Plasmodium falciparum PF3D7_0318900 DUF1682 domain-containing protein

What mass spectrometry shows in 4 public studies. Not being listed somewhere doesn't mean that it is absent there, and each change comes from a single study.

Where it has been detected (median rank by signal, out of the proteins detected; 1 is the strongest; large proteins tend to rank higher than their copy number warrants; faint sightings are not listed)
- asexual blood stage (Plasmodium falciparum with Homo sapiens) — rank 1400 of 5900 (1 study)
- cultured cells — rank 1500 of 3800 (2 studies, 1000 to 1900)
- gametocytes — rank 1600 of 4300 (1 study)
- stage V gametocytes — rank 1600 of 2300 (1 study)

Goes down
- GID1 knockout vs wild type, in Plasmodium falciparum parasites in cultured human red blood cells, whole cell lysate: 1.8-fold (n=5)
- GID2 knockout vs wild type, in Plasmodium falciparum parasites in cultured human red blood cells, whole cell lysate: 2.2-fold (n=5)